ACADVL (Very long-chain specific acyl-CoA dehydrogenase, mitochondrial), Bos taurus

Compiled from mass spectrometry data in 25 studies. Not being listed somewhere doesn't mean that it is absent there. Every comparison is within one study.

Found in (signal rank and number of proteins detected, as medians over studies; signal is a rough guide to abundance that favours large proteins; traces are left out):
• granulosa cells	#130 of 4100 (1 study)
• kidney	#210 of 5200 (1 study)
• rumen epithelium	#190 of 3000 (1 study)
• sperm	#160 of 1700 (3 studies, 130 to 180)
• endometrial epithelial cells	#170 of 1700 (1 study)
• liver	#130 of 720 (1 study)
• MDBK cells	#330 of 3100 (1 study)
• MDBK cells (Bos taurus with Caprine alphaherpesvirus 1)	#340 of 3100 (1 study)
• anterior pituitary	#380 of 3800 (1 study)
• longissimus thoracis muscle	#170 of 600 (1 study)
• arcuate nucleus	#480 of 4300 (1 study)
• myoblasts	#520 of 4800 (1 study)
• 4-6 cell embryo	#330 of 1600 (1 study)
• skeletal muscle	#260 of 940 (1 study)
• testis	#560 of 4400 (1 study)
• corpus luteum	#370 of 1700 (1 study)
• embryo	#380 of 1700 (1 study)
• cumulus cells	#460 of 2100 (1 study)
• rumen wall	#240 of 560 (1 study)
• oocytes	#320 of 840 (1 study)
• milk somatic cells	#460 of 1500 (1 study)
• 8-12 cell embryo	#500 of 1600 (1 study)
• submandibular gland	#740 of 3100 (1 study)
• blastocyst	#1000 of 2200 (2 studies, 720 to 1300)

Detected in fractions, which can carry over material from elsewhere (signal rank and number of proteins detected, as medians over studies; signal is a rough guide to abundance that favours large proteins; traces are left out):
• heart, mitochondria	#76 of 3500 (1 study)

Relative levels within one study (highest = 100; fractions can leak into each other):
• endometrium decellularized extracellular matrix 100, oviduct decellularized extracellular matrix 77, ovarian medulla decellularized extracellular matrix 58, ovarian cortex decellularized extracellular matrix 36

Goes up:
• pregnancy month >7 vs month 1-2, in corpus luteum of German Fleckvieh dairy cows: 1.8× (n=8)
• conventional differentiation medium vs undifferentiated myoblasts in myoblast medium, in primary bovine myoblast lines derived from skeletal muscle and expanded in culture: 1.6× (n=2)

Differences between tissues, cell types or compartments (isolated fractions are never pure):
• ovarian cortex vs ovarian medulla, in Bos taurus decellularized extracellular matrix: 1.5× lower (n=10)